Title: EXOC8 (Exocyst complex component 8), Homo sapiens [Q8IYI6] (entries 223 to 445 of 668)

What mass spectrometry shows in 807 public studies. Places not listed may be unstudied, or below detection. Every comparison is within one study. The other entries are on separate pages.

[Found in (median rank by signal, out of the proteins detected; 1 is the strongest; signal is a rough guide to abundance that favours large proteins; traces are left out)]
* conventional CD4+ T cells [#1700 of 3000 (1 study)]
* nasal epithelium ALI culture (Homo sapiens with Severe acute respiratory syndrome coronavirus 2) [#2100 of 4300 (1 study)]
* NCI-H660 cells [#3100 of 9500 (1 study)]
* pancreatic islets [#2400 of 5800 (2 studies, 1800 to 3000)]
* temporal cortex [#2200 of 4800 (2 studies, 2000 to 2300)]
* iPSC-derived cardiac cells [#2600 of 6800 (1 study)]
* fibroblasts (Homo sapiens with Human betaherpesvirus 5) [#2600 of 6900 (1 study)]
* Jurkat cells [#2600 of 6700 (12 studies, middle half 2400 to 3000)]
* HFF-1 cells (Homo sapiens with Human betaherpesvirus 5) [#2300 of 5100 (1 study)]
* left ventricle myocardium [#1600 of 2700 (1 study)]
* melanoma [#2700 of 7300 (3 studies, 1800 to 2900)]
* brain microvascular endothelial cells [#2200 of 4900 (5 studies, 330 to 3300)]
* OMM2.5 cells [#1900 of 3400 (1 study)]
* HUVEC-CS cells [#2500 of 5900 (1 study)]
* dermal fibroblasts [#2400 of 5800 (7 studies, 1800 to 3500)]
* metastatic pancreatic ductal adenocarcinoma tumor [#2700 of 7000 (1 study)]
* regulatory T cells [#1800 of 3100 (1 study)]
* KM12C cells [#2700 of 6800 (1 study)]
* bronchial epithelial cells (Homo sapiens with Severe acute respiratory syndrome coronavirus 2) [#2400 of 5400 (1 study)]
* skin [#2000 of 3700 (7 studies, 410 to 3500)]
* liver spheroids [#2500 of 5900 (1 study)]
* SW620 cells [#2700 of 6800 (3 studies, 1800 to 4200)]
* placental villi [#1800 of 3200 (1 study)]
* astrocytes [#2400 of 5600 (1 study)]
* kidney tubules [#2300 of 5000 (1 study)]
* cholangiocytes [#2800 of 7500 (1 study)]
* HCCLM3 cells [#2500 of 5800 (1 study)]
* iPSC-derived cortical neurons [#2400 of 5500 (2 studies, 1300 to 3500)]
* HFFF-TERT fibroblasts [#2700 of 6900 (2 studies, 2500 to 2900)]
* U1 cells (Homo sapiens with Human immunodeficiency virus 1) [#2600 of 6400 (1 study)]
* HFFF-TERT fibroblasts (Homo sapiens with Vaccinia virus) [#2700 of 6900 (2 studies, 2500 to 2900)]
* HUVEC [#2600 of 6500 (5 studies, 1700 to 3600)]
* induced hepatocytes [#2500 of 5900 (1 study)]
* blood [#1900 of 3400 (1 study)]
* bone marrow stromal stem cells [#2000 of 3700 (1 study)]
* Calu-3 cells (Homo sapiens with Severe acute respiratory syndrome coronavirus 2) [#2800 of 7400 (4 studies, 1100 to 3500)]
* placental villi (Homo sapiens with Zika virus) [#1900 of 3200 (1 study)]
* IMR-90 cells [#2800 of 7500 (1 study)]
* craniopharyngioma [#2400 of 5300 (1 study)]
* visceral adipose tissue [#1600 of 2500 (1 study)]
* nasal epithelium ALI culture [#2200 of 4300 (1 study)]
* HEK293T cells [#2500 of 5800 (33 studies, middle half 2000 to 3000)]
* thoracic aorta [#2700 of 6800 (1 study)]
* U-937 cells [#2600 of 6100 (4 studies, 2200 to 3600)]
* SGBS preadipocytes [#1700 of 2600 (1 study)]
* bone marrow plasma cells [#2600 of 5900 (1 study)]
* adrenal medulla [#1600 of 2400 (1 study)]
* esophagus [#2600 of 5800 (3 studies, 2000 to 3700)]
* MDA-MB-231 cells [#2500 of 5700 (21 studies, middle half 1800 to 3300)]
* NCI-H1975 cells [#2500 of 5500 (2 studies, 2000 to 3000)]
* exocrine pancreas parenchyma [#2600 of 5900 (1 study)]
* DAOY cells [#2800 of 7000 (1 study)]
* coronary artery endothelial cells [#2300 of 4800 (1 study)]
* SK-OV-3 cells [#2300 of 4900 (2 studies, 2300 to 2400)]
* Capan-2 cells [#2400 of 4900 (1 study)]
* U2OS cells [#2800 of 7000 (10 studies, middle half 2300 to 3100)]
* low-grade serous ovarian carcinoma cell lines [#2500 of 5500 (1 study)]
* colorectal tumor [#3000 of 8000 (2 studies, 2300 to 3700)]
* Ewing sarcoma cells [#2900 of 7300 (1 study)]
* UPMD2 cells [#1900 of 3200 (1 study)]
* pancreatic duct-like organoids [#2400 of 5200 (2 studies, 2100 to 2800)]
* PC-3 cells [#2800 of 6600 (8 studies, middle half 2400 to 3300)]
* SNU-387 cells [#2700 of 6300 (2 studies, 2100 to 3300)]
* SW480 cells [#3000 of 7900 (5 studies, 2100 to 4200)]
* memory T cells [#2500 of 5500 (1 study)]
* PANC-1 cells [#2900 of 7200 (4 studies, 1900 to 4400)]
* T47D cells [#2600 of 5600 (5 studies, 960 to 3200)]
* MCF-7 cells [#2800 of 6600 (17 studies, middle half 2100 to 3200)]
* HEK293 cells [#2900 of 7100 (31 studies, middle half 2400 to 3400)]
* microglia [#2900 of 7200 (1 study)]
* colon mucosa [#2300 of 4600 (2 studies, 1800 to 2900)]
* AsPC-1 cells [#2500 of 5300 (2 studies, 2400 to 2600)]
* lung tumor [#2400 of 4700 (5 studies, 1700 to 4000)]
* HT-1080 cells [#3100 of 8200 (3 studies)]
* T-REx-293 cells [#2900 of 7100 (2 studies, 2700 to 3100)]
* COR-L24 cells [#3200 of 8500 (1 study)]
* pancreas [#2700 of 6300 (2 studies, 2700 to 2800)]
* CaOV3 cells [#2400 of 5000 (1 study)]
* breast tumor [#2400 of 4900 (3 studies, 1900 to 3100)]
* Merkel cell carcinoma xenograft tumor (Homo sapiens with Mus musculus) [#3600 of 11000 (1 study)]
* NBL-S cells [#2100 of 3900 (1 study)]
* MEG-01 cells [#2900 of 7300 (2 studies, 2300 to 3600)]
* KM12 cells [#2600 of 5500 (2 studies, 2000 to 3100)]
* platelets [#2100 of 3500 (3 studies, 1300 to 2200)]
* SK-MEL-147 cells [#3100 of 8000 (1 study)]
* umbilical vein endothelial cells [#2700 of 5900 (3 studies, 2000 to 2700)]
* cardiac fibroblasts [#2200 of 3900 (1 study)]
* IGROV1 cells [#2500 of 5200 (1 study)]
* Huh7 cells (Homo sapiens with Severe acute respiratory syndrome coronavirus 2) [#3100 of 7600 (1 study)]
* LX-2 cells [#3000 of 7300 (2 studies, 2500 to 3500)]
* MelJuSo cells [#2900 of 6700 (1 study)]
* MIA PaCa-2 cells [#2800 of 6100 (7 studies, 2200 to 4900)]
* urinary bladder [#2400 of 4600 (1 study)]
* MV4-11 cells [#2900 of 6700 (5 studies, 1700 to 3700)]
* A1847 cells [#2400 of 4400 (1 study)]
* H4 cells [#2500 of 5100 (1 study)]
* premotor cortex [#2200 of 3700 (1 study)]
* astrocytes (Homo sapiens with Severe acute respiratory syndrome coronavirus 2) [#2700 of 5600 (1 study)]
* OECM-1 cells [#2900 of 6700 (1 study)]
* A549 cells [#2900 of 6700 (22 studies, middle half 2300 to 3200)]
* OCI-AML2 cells [#2400 of 4400 (2 studies, 1700 to 3000)]
* BxPC-3 cells [#2100 of 3400 (2 studies, 2000 to 2100)]
* HL-60 cells [#2700 of 5500 (4 studies, 1800 to 3500)]
* differentiated neurons [#2000 of 3200 (1 study)]
* lung adenocarcinoma cells [#3000 of 7100 (2 studies, 2500 to 3600)]
* pancreatic cancer cells [#3000 of 7000 (2 studies, 2800 to 3300)]
* BLM cells [#3200 of 7700 (1 study)]
* HAP1 cells [#3000 of 7200 (8 studies, middle half 2500 to 3400)]
* left ventricle [#2800 of 6200 (3 studies, 2500 to 2800)]
* substantia nigra [#2600 of 5000 (2 studies, 2300 to 2800)]
* MCF10A cells [#3100 of 7200 (5 studies, 1500 to 4100)]
* iPSC-derived astrocytes [#3000 of 6800 (4 studies, 1300 to 3500)]
* monocyte-derived macrophages [#2700 of 5700 (4 studies, 1900 to 3500)]
* urothelial tumoroids [#2200 of 3800 (1 study)]
* Caco-2 cells (Homo sapiens with Severe acute respiratory syndrome coronavirus 2) [#2900 of 6300 (2 studies, 2400 to 3400)]
* K562 cells [#2900 of 6500 (18 studies, middle half 2200 to 3700)]
* bronchial epithelial cells [#2500 of 4600 (2 studies, 2300 to 2600)]
* peripheral blood leukocytes [#2300 of 4100 (1 study)]
* HGEK-16 gingival keratinocytes (Homo sapiens with Aggregatibacter aphrophilus with Aggregatibacter actinomycetemcomitans) [#2100 of 3300 (1 study)]
* urothelial tumor cells [#2200 of 3700 (1 study)]
* coronary artery smooth muscle cells [#2200 of 3800 (1 study)]
* olfactory bulb [#1900 of 2700 (1 study)]
* frontal cortex [#2300 of 4100 (3 studies, 1500 to 2700)]
* UT-7 cells [#2800 of 5900 (1 study)]
* U251 cells [#3000 of 6600 (2 studies, 2900 to 3000)]
* H1299 cells [#3200 of 7500 (2 studies, 2500 to 3900)]
* KM12SM cells [#3000 of 6700 (1 study)]
* HGEK-16 gingival keratinocytes (Homo sapiens with Aggregatibacter actinomycetemcomitans) [#2100 of 3300 (1 study)]
* mammary xenograft tumor (Homo sapiens with Mus musculus) [#3300 of 8100 (1 study)]
* gastric cancer cell lines [#3200 of 7500 (1 study)]
* Huh7 cells [#3200 of 7500 (8 studies, middle half 2600 to 3800)]
* A431 cells [#3300 of 8000 (2 studies)]
* liver metastasis [#3100 of 7000 (1 study)]
* MFM223 and MDA-MB-231 cells [#3100 of 6900 (1 study)]
* mammary epithelial and breast cancer cell lines [#2400 of 4300 (1 study)]
* EGI-1 cells [#2800 of 5800 (1 study)]
* pancreatic stroma [#2700 of 5300 (1 study)]
* frontal lobe [#2000 of 3000 (1 study)]
* KYSE-270 cells [#3400 of 8300 (1 study)]
* vertebra [#2800 of 5700 (1 study)]
* granulosa cells [#2700 of 5200 (2 studies, 2100 to 3300)]
* Mono-Mac-6 cells [#2900 of 6000 (1 study)]
* germinal vesicle oocytes [#2900 of 6000 (1 study)]
* cardiac organoids [#2600 of 5000 (2 studies, 2200 to 3100)]
* NB4 cells [#2900 of 6000 (1 study)]
* aortic smooth muscle cells [#2700 of 5300 (1 study)]
* SaOS-2 cells [#3100 of 7000 (1 study)]
* double-positive cells [#2800 of 5800 (1 study)]
* RPTEC/TERT1 cells [#2400 of 4000 (1 study)]
* naive T cells [#2800 of 5400 (1 study)]
* adipocytes [#2300 of 3700 (2 studies, 1600 to 3000)]
* HPAF-II cells [#2600 of 4900 (1 study)]
* KG-1 cells [#2900 of 6000 (1 study)]
* HT-29 cells [#3400 of 8300 (4 studies, 1300 to 4300)]
* GAMG cells [#3100 of 7000 (2 studies, 2900 to 3400)]
* ME-1 cells [#2900 of 5800 (1 study)]
* hCMEC/D3 cells [#2800 of 5500 (2 studies, 1900 to 3700)]
* cerebellum [#2300 of 3700 (3 studies, 1700 to 2500)]
* thyroid gland [#2400 of 4100 (2 studies, 2300 to 2600)]
* astrocytes (Homo sapiens with Human immunodeficiency virus 1 with Severe acute respiratory syndrome coronavirus 2) [#2800 of 5600 (1 study)]
* GP2d cells [#3000 of 6200 (1 study)]
* trophectoderm stem cells [#2100 of 3000 (1 study)]
* A549-ACE2 cells (Homo sapiens with Severe acute respiratory syndrome coronavirus 2) [#2900 of 5700 (3 studies, 1600 to 3900)]
* nasal mucosa [#2400 of 4000 (1 study)]
* brain organoids (Homo sapiens with Oropouche virus) [#2800 of 5200 (1 study)]
* HEK293A cells [#2500 of 4400 (1 study)]
* SiHa cells (Homo sapiens with Human papillomavirus type 16) [#2400 of 3900 (1 study)]
* A549-ACE2 cells [#2900 of 5700 (3 studies, 1700 to 3800)]
* intermediate monocytes [#2400 of 4100 (1 study)]
* HPNE cells [#2700 of 4900 (1 study)]
* neurons [#2900 of 5800 (1 study)]
* NIH:OVCAR-3 cells [#2700 of 4900 (1 study)]
* paraganglioma [#2200 of 3500 (1 study)]
* keratinocytes [#2500 of 4100 (4 studies, 1200 to 2800)]
* glioblastoma tumor [#2100 of 3100 (1 study)]
* MM.1S cells [#3200 of 6900 (4 studies, 2000 to 3900)]
* NCI-H2030 cells [#2900 of 5600 (2 studies, 2500 to 3300)]
* colorectal adenoma [#2800 of 5200 (2 studies, 2700 to 2900)]
* EOL-1 cells [#2900 of 5900 (1 study)]
* HCT116 cells [#3200 of 6700 (17 studies, middle half 2600 to 3500)]
* A673 cells [#3000 of 5900 (2 studies, 2400 to 3600)]
* neuroepithelial stem cells [#2200 of 3200 (1 study)]
* MCF7-TR cells [#2200 of 3100 (1 study)]
* HGEK-16 gingival keratinocytes [#2100 of 3100 (1 study)]
* KURAMOCHI cells [#2800 of 5100 (1 study)]
* carotid atherosclerotic plaque [#2600 of 4400 (1 study)]
* iPSC-derived macrophages [#3300 of 7200 (2 studies, 2700 to 3900)]
* PLB-985 cells [#3000 of 5900 (1 study)]
* bronchoalveolar lavage fluid [#2600 of 4600 (1 study)]
* Calu-3 cells [#3400 of 7400 (2 studies, 2900 to 3900)]
* skeletal muscle [#2700 of 4900 (2 studies, 2300 to 3200)]
* EA.hy926 cells [#3500 of 7900 (2 studies, 3300 to 3700)]
* glioma stem cells [#3600 of 8500 (2 studies, 3400 to 3900)]
* pheochromocytoma cells [#2400 of 3600 (1 study)]
* A375 cells [#3500 of 8000 (5 studies, 2500 to 3700)]
* AC16 cells (Homo sapiens with Severe acute respiratory syndrome coronavirus 2) [#2600 of 4400 (1 study)]
* KG-1a cells [#3100 of 6000 (1 study)]
* JeKo-1 cells [#2900 of 5500 (1 study)]
* tumor pericytes [#3000 of 5600 (1 study)]
* T cells [#2700 of 4800 (4 studies, 1600 to 3200)]
* aortic valve [#2500 of 3800 (1 study)]
* SK-MEL-239 cells [#2700 of 4700 (1 study)]
* QH cells [#2400 of 3500 (1 study)]
* pelvis [#2900 of 5400 (1 study)]
* HGEK-16 gingival keratinocytes (Homo sapiens with Aggregatibacter aphrophilus) [#2300 of 3300 (1 study)]
* VL-17A cells [#3100 of 6100 (1 study)]
* hESC-derived organoids [#3400 of 7200 (1 study)]
* OCI-AML5 cells [#3100 of 5900 (1 study)]
* OVSAHO cells [#2800 of 5000 (1 study)]
* ES-2 cells [#2800 of 4800 (1 study)]
* jejunal enterocytes [#3200 of 6200 (1 study)]
* 22Rv1 cells [#3200 of 6300 (4 studies, 1400 to 4100)]
* H9 embryonic stem cells [#2700 of 4600 (1 study)]
* SET-2 cells [#3100 of 5900 (1 study)]
* BT-474 cells [#3100 of 5800 (4 studies, 1400 to 3800)]
* interventricular septum [#3000 of 5400 (1 study)]
* iPSC-derived myoblasts [#3100 of 5700 (1 study)]
* 2-cell embryo [#3200 of 6100 (1 study)]
* SW1463 cells [#3800 of 8600 (1 study)]
* iPSC-derived endothelial cells [#3300 of 6700 (1 study)]
* C-28/I2 cells [#2500 of 3800 (1 study)]
* exocrine pancreas [#3100 of 5800 (2 studies, 2900 to 3300)]
* OVCAR-3 cells [#3800 of 8700 (2 studies, 3100 to 4400)]